Title: CTRB2, Chymotrypsinogen B2 in Homo sapiens

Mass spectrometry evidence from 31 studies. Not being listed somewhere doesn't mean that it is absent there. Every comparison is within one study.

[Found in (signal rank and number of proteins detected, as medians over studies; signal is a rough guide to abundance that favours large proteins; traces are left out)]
- pancreas — rank 39 of 2600 (7 studies, 19 to 240)
- gut microbiome (microbial community with Homo sapiens) — rank 31 of 790 (1 study)
- stool microbiome (microbial community with Homo sapiens) — rank 47 of 720 (1 study)
- feces — rank 46 of 610 (1 study)
- municipal wastewater influent (microbial community with Homo sapiens) — rank 180 of 9000 (1 study)
- pancreatic islets — rank 140 of 4700 (3 studies, 130 to 340)
- feces (microbial community with Homo sapiens) — rank 54 of 500 (4 studies, 20 to 110)
- exocrine pancreas parenchyma — rank 290 of 2500 (1 study)
- amniotic fluid — rank 350 of 1800 (1 study)
- stool — rank 160 of 370 (1 study)
- pancreatic stroma — rank 850 of 5300 (1 study)
- exocrine pancreas — rank 1200 of 5800 (2 studies, 19 to 2300)
- esophagus — rank 1200 of 6000 (1 study)
- pancreatic tumor — rank 1700 of 7600 (3 studies, 52 to 4300)

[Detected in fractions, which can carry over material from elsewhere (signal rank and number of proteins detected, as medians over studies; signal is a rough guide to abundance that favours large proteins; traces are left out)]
- feces, insoluble pellet (microbial community with Homo sapiens) — rank 13 of 67 (1 study)
- blood plasma, depleted of abundant proteins — rank 390 of 1600 (2 studies, 280 to 490)
- amniotic fluid, extracellular vesicles — rank 710 of 4100 (2 studies, 450 to 960)

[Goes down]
- neoplastic parenchyma vs histologically healthy acinar parenchyma — microdissected parenchymal regions of pancreas from pancreatic ductal adenocarcinoma patients — 150x (n=9)
- acinar cell carcinoma vs normal — formalin-fixed paraffin-embedded pancreas tissue from people — 4.8x (n=9)
- pancreatoblastoma vs normal — formalin-fixed paraffin-embedded pancreas tissue from people — 38x (n=9)
- pancreatic ductal adenocarcinoma vs normal — formalin-fixed paraffin-embedded pancreas tissue from people — 720x (n=9)
- pancreatoblastoma vs acinar cell carcinoma — formalin-fixed paraffin-embedded pancreas tissue from people — 8x (n=10)

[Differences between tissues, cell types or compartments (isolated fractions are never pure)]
- ductal organoids vs exocrine tissue — Homo sapiens — quantified only in Exocrine tissue (n=2)
- islets vs exocrine tissue, non-pregnant — Homo sapiens — 5.2x lower (n=6)